**Oryza sativa Os10g0465800 Os10g0465800 protein**

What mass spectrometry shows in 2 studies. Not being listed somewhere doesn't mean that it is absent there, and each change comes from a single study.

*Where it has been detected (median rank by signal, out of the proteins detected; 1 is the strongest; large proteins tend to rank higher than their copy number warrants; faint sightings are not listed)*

* seedling	no. 690 of 4200 (1 study)
* shoot (Oryza sativa with Rhizoctonia solani)	no. 2500 of 4300 (1 study)
* shoot	no. 2600 of 4300 (1 study)